Trypanosoma cruzi Large ribosomal subunit protein uL15 (Tc00.1047053508461.500)

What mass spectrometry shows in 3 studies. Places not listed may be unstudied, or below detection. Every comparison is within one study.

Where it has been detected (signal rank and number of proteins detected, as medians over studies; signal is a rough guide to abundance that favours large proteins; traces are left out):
- cultured cells | rank 120 of 1900 (1 study)
- amastigotes | rank 230 of 4700 (1 study)
- epimastigotes | rank 530 of 7500 (1 study)
- trypomastigotes | rank 420 of 3400 (1 study)
- cultured cells | rank 470 of 2600 (2 studies, 98 to 840)
- cultured cells (Trypanosoma cruzi with Rattus norvegicus) | rank 1200 of 3100 (1 study)

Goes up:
- cell-derived trypomastigotes vs epimastigotes [Trypanosoma cruzi Sylvio X10 cell culture-derived trypomastigotes from infected H9-C2 cardiomyocyte cultures vs Trypanosoma cruzi Sylvio X10 epimastigotes from axenic culture]: 2.5-fold (n=4)

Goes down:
- metacyclic trypomastigotes vs epimastigotes [Trypanosoma cruzi Sylvio X10 metacyclic trypomastigotes purified from culture vs Trypanosoma cruzi Sylvio X10 epimastigotes from axenic culture]: 3.6-fold (n=4)
- amastigotes vs epimastigotes [Trypanosoma cruzi Sylvio X10 amastigotes purified from infected H9-C2 cardiomyocyte cultures vs Trypanosoma cruzi Sylvio X10 epimastigotes from axenic culture]: 1.6-fold (n=4)